# Interferon-beta (1000 U) versus vehicle in primary human CD4 T cells, late time point

Primary human CD4 T cells were treated with 1000 U of interferon-beta or with vehicle and collected at the sixth of seven time points. Type I interferon signals through the IFNAR receptor, JAK1/TYK2 kinases and STAT1/STAT2 to induce a large set of antiviral interferon-stimulated genes. Whole-cell protein was quantified by label-free mass spectrometry.

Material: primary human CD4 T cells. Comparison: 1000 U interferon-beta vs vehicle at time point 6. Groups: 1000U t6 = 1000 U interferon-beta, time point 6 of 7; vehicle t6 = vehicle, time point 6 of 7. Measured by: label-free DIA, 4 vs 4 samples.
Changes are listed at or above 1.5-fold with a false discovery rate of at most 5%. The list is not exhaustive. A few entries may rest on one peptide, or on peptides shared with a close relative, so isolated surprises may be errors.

Of 7775 proteins compared, 33 were higher and none lower in “1000U t6” than in “vehicle t6”.

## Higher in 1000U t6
symbol	fold
RSAD2	13x
IFIT3	13x
IFI44	11x
IFIT2	6.5x
MX2	5.7x
IRF7	5.3x
RGS1	5.2x
MX1	4.9x
EPSTI1	4.3x
OAS1	4.3x
HERC5	3.9x
TNFSF10	3.6x
HELZ2	3.5x
APOL1	3.4x
OASL	3.3x
IFIH1	3x
ISG15	2.9x
CHST12	2.7x
DDX60L	2.7x
CMPK2	2.6x
NT5C3A	2.1x
RIGI	2.1x
ISG20	1.9x
HSH2D	1.9x
IFIT5	1.8x
DDX60	1.8x
TRANK1	1.8x
ECE1	1.8x
JUN	1.7x
ARHGEF3	1.7x
ZNFX1	1.7x

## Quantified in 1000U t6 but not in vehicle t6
gene	replicates_detected
IFIT1	4/4
USP18	4/4

Every notable change is an increase, and nearly all of them are interferon-stimulated genes: RSAD2, IFIT2 and IFIT3, IFI44, MX1 and MX2, OAS1, OASL, ISG15, HERC5, IRF7, and the RNA sensors IFIH1 and RIG-I. IFIT1 and USP18 were detected only in treated cells.